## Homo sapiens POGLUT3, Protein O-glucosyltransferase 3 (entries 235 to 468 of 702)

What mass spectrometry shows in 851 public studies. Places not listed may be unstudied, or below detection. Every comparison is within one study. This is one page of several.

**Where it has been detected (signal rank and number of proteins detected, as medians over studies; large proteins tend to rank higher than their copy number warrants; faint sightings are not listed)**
* U1 cells (Homo sapiens with Human immunodeficiency virus 1)  rank 2400 of 6400 (1 study)
* U-87 MG cells  rank 2700 of 7900 (2 studies, 2100 to 3200)
* pancreatic stroma  rank 2200 of 5300 (1 study)
* MAST109 cells  rank 2800 of 8700 (1 study)
* kidney endothelial cells  rank 2800 of 8500 (1 study)
* femoral artery  rank 1800 of 3600 (1 study)
* breast  rank 1600 of 2600 (5 studies, 470 to 2700)
* 293T cells  rank 2200 of 5400 (2 studies, 1700 to 2800)
* HPAC cells  rank 2400 of 6100 (1 study)
* iPSC-derived myoblasts  rank 2300 of 5700 (1 study)
* left atrium  rank 2200 of 5300 (1 study)
* SET-2 cells  rank 2400 of 5900 (1 study)
* coronary artery endothelial cells  rank 1900 of 3900 (4 studies, 1400 to 2400)
* diffuse intrinsic pontine glioma cells  rank 1600 of 2600 (1 study)
* olfactory mucosa  rank 1800 of 3300 (1 study)
* meibomian gland carcinoma cells  rank 1900 of 3800 (1 study)
* MelJuSo cells  rank 2200 of 5000 (2 studies, 2100 to 2300)
* U2OS cells  rank 2500 of 6600 (13 studies, middle half 2100 to 2800)
* hTERT RPE-1 cells  rank 2600 of 7100 (3 studies, 1700 to 3200)
* brain endothelial cells  rank 2900 of 8500 (1 study)
* HCCLM3 cells  rank 2400 of 5800 (1 study)
* HPAF-II cells  rank 2200 of 4900 (1 study)
* HCT-15 cells  rank 2400 of 5900 (2 studies, 1800 to 3000)
* SK-MEL-28 cells  rank 3300 of 11000 (1 study)
* HCC1937 cells  rank 2000 of 4100 (1 study)
* pancreas  rank 2100 of 4500 (5 studies, 1400 to 4200)
* PANC-1 and stellate cell co-culture  rank 1500 of 2200 (1 study)
* 22Rv1 cells  rank 2300 of 5100 (6 studies, 1300 to 3300)
* Huh7 cells (Homo sapiens with Severe acute respiratory syndrome coronavirus 2)  rank 2800 of 7600 (1 study)
* leukemic stem/progenitor cells  rank 2800 of 7800 (1 study)
* Hs 766T cells  rank 1700 of 2700 (1 study)
* colorectal tumor  rank 2500 of 6100 (3 studies, 1800 to 3800)
* aortic endothelial cells  rank 2500 of 6100 (2 studies, 2200 to 2800)
* U937 cells  rank 2400 of 5800 (5 studies, 1700 to 3400)
* primary hepatocytes  rank 2300 of 5400 (2 studies, 2000 to 2700)
* kidney tubular epithelial cells  rank 3100 of 9200 (1 study)
* 1321N1 cells  rank 3300 of 11000 (1 study)
* CD34+ bone marrow cells  rank 2100 of 4100 (1 study)
* vertebra  rank 2400 of 5700 (1 study)
* SCC-25 cells  rank 1800 of 3300 (1 study)
* iPSC-derived neural cells  rank 2900 of 8300 (1 study)
* colon submucosa/wall  rank 1800 of 3000 (1 study)
* Huh7 cells (Homo sapiens with SARS coronavirus)  rank 2600 of 6500 (1 study)
* iPSC-derived retinal pigment epithelium  rank 2800 of 7600 (1 study)
* SUIT-2 cells  rank 1600 of 2500 (1 study)
* DU145 cells  rank 2600 of 6200 (2 studies, 1900 to 3200)
* AC16 cells  rank 2600 of 6500 (2 studies, 2400 to 2900)
* mammary xenograft tumor (Homo sapiens with Mus musculus)  rank 3000 of 8300 (1 study)
* iPSC-derived astrocytes  rank 2700 of 6800 (4 studies, 530 to 4600)
* LX-2 cells  rank 2800 of 7300 (2 studies, 1500 to 4100)
* 293T cells (Homo sapiens with Severe acute respiratory syndrome coronavirus 2)  rank 2900 of 7600 (1 study)
* HepAD38 cells  rank 2200 of 4400 (1 study)
* ovarian tumor  rank 2800 of 7300 (3 studies, 2200 to 2900)
* PL45 cells  rank 1700 of 2500 (1 study)
* BxPC-3 cells  rank 1900 of 3400 (2 studies)
* MIA PaCa-2 cells  rank 2700 of 6500 (6 studies, 1500 to 3600)
* H1792 cells  rank 1800 of 2900 (1 study)
* osteosarcoma cells  rank 2800 of 7100 (1 study)
* AML cells  rank 2500 of 5800 (4 studies, 1600 to 3200)
* LS1034 cells  rank 3000 of 7900 (1 study)
* colon cancer cells  rank 2600 of 6100 (1 study)
* GSC456 glioblastoma stem cells  rank 2800 of 7000 (1 study)
* H1299 cells  rank 2900 of 7500 (2 studies, 2100 to 3700)
* iPSC-derived cardiomyocytes  rank 2700 of 6400 (4 studies, 2000 to 3900)
* pancreatic cancer cell lines  rank 2000 of 3500 (1 study)
* trophectoderm stem cells  rank 1800 of 3000 (1 study)
* ACHN cells  rank 2000 of 3400 (1 study)
* HEK293T cells  rank 2500 of 5700 (37 studies, middle half 1800 to 2900)
* SF188 cells  rank 1800 of 2800 (1 study)
* pelvis  rank 2500 of 5400 (1 study)
* SiHa cells (Homo sapiens with Human papillomavirus type 16)  rank 2100 of 3900 (1 study)
* QH cells  rank 2000 of 3500 (1 study)
* skin  rank 2100 of 3700 (7 studies, 940 to 2900)
* neural stem cells  rank 3100 of 8400 (2 studies, 2800 to 3400)
* iPSC-derived cardiac cells  rank 2800 of 6800 (1 study)
* CuFi-5 cells  rank 2100 of 3700 (1 study)
* AC16 cells (Homo sapiens with Severe acute respiratory syndrome coronavirus 2)  rank 2300 of 4400 (1 study)
* MCF7 and T47D cells  rank 2900 of 7400 (1 study)
* thyroid gland  rank 2200 of 4000 (1 study)
* head and neck squamous cell carcinoma tumor  rank 3300 of 9200 (1 study)
* SW620 cells  rank 2800 of 6800 (3 studies, 2500 to 4200)
* glioblastoma stem cells  rank 1900 of 2900 (2 studies, 1400 to 2300)
* MEL202 R625G-DEG cells  rank 3100 of 7900 (1 study)
* testis  rank 2600 of 5700 (1 study)
* giant cell tumor of bone cells  rank 2900 of 7000 (1 study)
* subcutaneous adipose tissue  rank 2400 of 4800 (2 studies, 2200 to 2600)
* liver endothelial cells  rank 3200 of 8400 (1 study)
* NCI-H1975 cells  rank 3100 of 7900 (1 study)
* SK-N-BE(2) cells  rank 2800 of 6600 (2 studies, 2200 to 3500)
* prostate tumor orthograft (Homo sapiens with Mus musculus)  rank 1900 of 3000 (1 study)
* lung tumor  rank 2600 of 5700 (4 studies, 1400 to 3900)
* colorectal cancer organoid cells  rank 2400 of 4700 (2 studies, 1400 to 3400)
* DAOY cells  rank 2700 of 5900 (2 studies, 2100 to 3300)
* bone marrow plasma cells  rank 2700 of 5900 (1 study)
* gastric cancer cell lines  rank 3000 of 7500 (1 study)
* HT-1080 cells  rank 2500 of 5000 (5 studies, 1800 to 2800)
* melanoma  rank 3000 of 7300 (3 studies, 2600 to 3300)
* renal proximal tubular epithelial cells (Homo sapiens with BK polyomavirus)  rank 3100 of 7500 (1 study)
* lung endothelial cells  rank 3300 of 8500 (1 study)
* KM12 cells  rank 2300 of 4300 (1 study)
* AML blasts  rank 2700 of 5800 (2 studies, 2400 to 3100)
* Huh7 cells  rank 3000 of 7300 (10 studies, middle half 2500 to 3300)
* myoblasts  rank 2100 of 3400 (1 study)
* medulloblastoma  rank 3100 of 7700 (2 studies, 2300 to 4000)
* low-density neutrophils  rank 2000 of 3200 (1 study)
* WaGa cells (Homo sapiens with Merkel cell polyomavirus)  rank 2200 of 4000 (1 study)
* MM6 cells  rank 2800 of 5900 (1 study)
* kidney cortex  rank 2800 of 6200 (1 study)
* iPSC-derived midbrain dopaminergic neurons  rank 3000 of 6800 (2 studies, 1900 to 4100)
* BEAS-2B cells  rank 2600 of 5100 (2 studies, 1700 to 3500)
* renal proximal tubular epithelial cells  rank 3100 of 7500 (1 study)
* muscle-tendon tissue  rank 2000 of 3000 (1 study)
* HMEC-1 cells  rank 2100 of 3300 (1 study)
* MDA-MB-415 cells  rank 2300 of 4000 (1 study)
* peripheral blood leukemia cells  rank 2700 of 5600 (3 studies, 2600 to 2800)
* glomeruli  rank 2300 of 4000 (2 studies, 1200 to 3400)
* A375 cells  rank 2800 of 6000 (10 studies, middle half 2300 to 3100)
* cardiac endothelial cells  rank 3300 of 8400 (1 study)
* blood outgrowth endothelial cells  rank 3300 of 8300 (1 study)
* low-grade serous ovarian carcinoma cell lines  rank 2700 of 5500 (1 study)
* SK-OV-3 cells  rank 2300 of 3900 (1 study)
* glioma stem cells  rank 3400 of 8500 (2 studies, 3000 to 3800)
* SW480 cells  rank 3100 of 7200 (6 studies, 2100 to 4400)
* LOUCY cells  rank 2200 of 3600 (1 study)
* tumor  rank 2900 of 6200 (1 study)
* pancreatic cancer cells  rank 2900 of 6300 (3 studies, 570 to 3600)
* HL-60 cells  rank 2800 of 5600 (2 studies, 2000 to 3600)
* dermal microvascular endothelial cells  rank 3000 of 6700 (2 studies, 1400 to 4700)
* myoblasts (Homo sapiens with Zika virus)  rank 2100 of 3300 (1 study)
* TIG-3 cells  rank 3100 of 6700 (1 study)
* BT-549 cells  rank 3100 of 7000 (3 studies, 2800 to 3400)
* MD55A3 cells  rank 3300 of 7700 (1 study)
* A549 cells (Homo sapiens with Human adenovirus C serotype 5)  rank 2800 of 5600 (1 study)
* HCT116 cells  rank 3100 of 6700 (19 studies, middle half 2400 to 3700)
* A-498 cells  rank 3200 of 7400 (1 study)
* right atrial appendage  rank 2400 of 3900 (1 study)
* MOLT-4 cells  rank 2800 of 5600 (2 studies, 2700 to 3000)
* iPSC-derived neuronal cells  rank 3300 of 7600 (1 study)
* teratoma  rank 2200 of 3400 (1 study)
* peripheral blood AML blasts  rank 2800 of 5500 (1 study)
* colon mucosa  rank 2300 of 3700 (4 studies, 1900 to 3300)
* SNU-387 cells  rank 3000 of 6300 (2 studies, 2900 to 3200)
* Mono-Mac-6 cells  rank 3000 of 6000 (1 study)
* craniopharyngioma  rank 2300 of 3600 (1 study)
* vertebra bone marrow  rank 2800 of 5400 (1 study)
* adrenal gland  rank 3000 of 6300 (3 studies, 2200 to 4000)
* heart left ventricle  rank 3200 of 6800 (2 studies, 3000 to 3300)
* breast tumor  rank 3200 of 6700 (1 study)
* H460 cells  rank 3100 of 6500 (1 study)
* hCMEC/D3 cells  rank 2900 of 5500 (2 studies, 2000 to 3800)
* microglia  rank 3300 of 7200 (1 study)
* CD34+ hematopoietic stem/progenitor cells  rank 3200 of 7000 (1 study)
* THP-1 macrophages  rank 2900 of 5500 (4 studies, 2200 to 3800)
* SK-MEL-147 cells  rank 3500 of 8000 (1 study)
* A549 cells (Homo sapiens with Simian adenovirus Y25 with Severe acute respiratory syndrome coronavirus 2)  rank 3100 of 6400 (1 study)
* MV4-11 cells  rank 3200 of 6700 (5 studies, 2800 to 4300)
* SK-MEL-2 cells  rank 3200 of 6600 (1 study)
* CD4+ CAR-T cells  rank 2800 of 5100 (1 study)
* Mast97 cells  rank 3700 of 8700 (1 study)
* left ventricle  rank 3000 of 5600 (4 studies, 2300 to 4200)
* kidney organoids  rank 2300 of 3500 (1 study)
* MDA-MB-468 cells  rank 3600 of 8200 (2 studies, 2400 to 4800)
* OVCAR-3 cells  rank 3700 of 8700 (2 studies, 3500 to 3900)
* iPSC-derived neurons  rank 3100 of 6300 (2 studies, 3000 to 3300)
* epidermis of skin equivalent  rank 2400 of 3700 (1 study)
* HUVEC-CS cells  rank 3000 of 5900 (1 study)
* hepatocyte-like cells  rank 2300 of 3300 (1 study)
* T-REx-293 cells  rank 3300 of 7100 (2 studies, 2100 to 4500)
* RS4;11 cells  rank 3000 of 5800 (1 study)
* liver metastasis  rank 3300 of 7000 (1 study)
* patient-derived glioblastoma cells  rank 2600 of 4100 (1 study)
* A549-ACE2 cells (Homo sapiens with Severe acute respiratory syndrome coronavirus 2)  rank 2900 of 5200 (1 study)
* cerebral organoids  rank 3000 of 5700 (8 studies, middle half 1800 to 3400)
* MCF-7 cells  rank 3500 of 7400 (13 studies, middle half 3000 to 4000)
* endometrium  rank 2500 of 4000 (1 study)
* HK-2 cells (Homo sapiens with Severe acute respiratory syndrome coronavirus 2)  rank 2600 of 4300 (1 study)
* ECRF24 cells  rank 2300 of 3300 (1 study)
* NB4 cells  rank 2800 of 4900 (2 studies, 2600 to 3000)
* OE33 cells  rank 2700 of 4600 (2 studies, 2200 to 3300)
* proximal tubular epithelial cells  rank 3200 of 6400 (1 study)
* CD4+CCR6+ T cells  rank 2900 of 5000 (1 study)
* A549-ACE2 cells  rank 2900 of 5100 (1 study)
* ERα-CALUX cells  rank 2800 of 4700 (1 study)
* RPTEC/TERT1 cells  rank 2600 of 4000 (1 study)
* blood neutrophils  rank 2700 of 4400 (4 studies, 1800 to 2900)
* K029A cells  rank 3400 of 6600 (1 study)
* TT cells  rank 3700 of 8100 (1 study)
* THP-1 cells  rank 3200 of 6000 (7 studies, 1000 to 4200)
* U251 cells  rank 3400 of 6600 (2 studies, 2600 to 4200)
* PLB-985 cells  rank 3200 of 5900 (1 study)
* hepatocytes  rank 3000 of 5200 (2 studies, 3000 to 3100)
* cultured cancer cells  rank 3800 of 8300 (1 study)
* naive T cells  rank 3100 of 5400 (1 study)
* blood platelets  rank 2700 of 4100 (1 study)
* pericytes (Homo sapiens with Severe acute respiratory syndrome coronavirus 2)  rank 3400 of 6500 (1 study)
* HEK293A cells  rank 2800 of 4400 (1 study)
* OCI-AML3 cells  rank 3100 of 5200 (2 studies, 2700 to 3400)
* pericytes (Homo sapiens with Human immunodeficiency virus 1 with Severe acute respiratory syndrome coronavirus 2)  rank 3400 of 6500 (1 study)
* monocyte-derived macrophages  rank 3300 of 5800 (5 studies, 1700 to 3700)
* exocrine pancreas  rank 3500 of 6700 (1 study)
* PL-21 cells  rank 3300 of 5700 (1 study)
* cortical organoids  rank 2800 of 4100 (2 studies, 2300 to 3200)
* SKM-1 cells  rank 3300 of 6000 (1 study)
* kidney tubulointerstitium  rank 3600 of 6800 (1 study)
* brain organoids (Homo sapiens with Oropouche virus)  rank 3100 of 5200 (1 study)
* pancreatic neuroendocrine neoplasm  rank 3600 of 7000 (1 study)
* exocrine pancreas parenchyma  rank 3300 of 5900 (1 study)
* MUTZ-3 cells  rank 2800 of 4200 (1 study)
* endothelial colony forming cells  rank 4000 of 8300 (1 study)
* HEL cells  rank 3200 of 5500 (1 study)
* skin-derived mast cells  rank 2800 of 4100 (1 study)
* myocardium  rank 3400 of 6000 (1 study)
* SW1463 cells  rank 4100 of 8600 (1 study)
* medulloblastoma tumor  rank 4000 of 8300 (1 study)
* iPSC-derived astrocytes (Homo sapiens with JC polyomavirus)  rank 3900 of 7600 (1 study)
* retinal pigment epithelium  rank 3700 of 7100 (1 study)
* neural progenitor cells  rank 3800 of 7500 (2 studies, 3700 to 3900)
* memory T cells  rank 3300 of 5500 (1 study)
* K562 cells  rank 3700 of 6900 (15 studies, middle half 2800 to 4400)
* T cells  rank 3200 of 5300 (2 studies, 3200 to 3300)
* liver spheroids  rank 3400 of 5900 (1 study)
* HT-29 cells  rank 4100 of 8300 (4 studies, 3200 to 4300)
* enteroids  rank 3600 of 6300 (1 study)
* bile duct  rank 3100 of 4600 (1 study)
* 143B cells  rank 3100 of 4500 (1 study)
* oral squamous cell carcinoma  rank 3100 of 4600 (1 study)
* liver  rank 3300 of 5300 (9 studies, middle half 2900 to 3900)
* CD8+ CAR-T cells  rank 3700 of 6400 (1 study)
* KYSE-270 cells  rank 4200 of 8300 (1 study)
* MM.1S cells  rank 3900 of 7100 (2 studies, 2500 to 5400)
* interventricular septum  rank 3400 of 5400 (1 study)
* A549 cells (Homo sapiens with Influenza A virus)  rank 4400 of 8800 (2 studies, 4000 to 4700)
* colon goblet cells  rank 3800 of 6800 (1 study)
* intestinal epithelial cell monolayers  rank 3500 of 5500 (1 study)